## PF3D7_0308300 – Uncharacterized protein, Plasmodium falciparum [O77324]

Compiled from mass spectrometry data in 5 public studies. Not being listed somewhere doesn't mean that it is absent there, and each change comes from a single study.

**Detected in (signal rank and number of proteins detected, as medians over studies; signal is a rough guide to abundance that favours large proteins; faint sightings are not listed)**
  cultured cells (Plasmodium falciparum with Homo sapiens); rank 1100 of 2500 (1 study)
  gametocytes; rank 1500 of 4300 (1 study)
  cultured cells; rank 2400 of 3500 (1 study)

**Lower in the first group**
  GID1 knockout vs wild type — Plasmodium falciparum parasites in cultured human red blood cells, whole cell lysate — 1.8x (n=5)
  GD1 knockout vs wild type, day 3 — Plasmodium falciparum gametocytes in cultured human red blood cells — 1.6x (n=5)

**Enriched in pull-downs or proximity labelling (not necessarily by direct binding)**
  rapalog-induced miniTurbo recruitment to PfVAP vs no rapalog — streptavidin pull-downs from Plasmodium falciparum 3D7 blood-stage parasites expressing 2xFKBP-PfVAP and FRB-miniTurbo — 6x (n=3)
  PhIL1-BirA-GFP with biotin vs wild-type 3D7 with biotin — streptavidin pull-downs from Plasmodium falciparum PfPhIL1-BirA-GFP blood-stage parasites vs streptavidin pull-downs from Plasmodium falciparum 3D7 blood-stage parasites — 19x (n=2)
  PhIL1-BirA-GFP with biotin vs wild-type 3D7 with biotin — streptavidin pull-downs from Plasmodium falciparum PfPhIL1-BirA-GFP blood-stage parasites, biotinylated peptide eluate vs streptavidin pull-downs from Plasmodium falciparum 3D7 blood-stage parasites, biotinylated peptide eluate — 15x (n=2)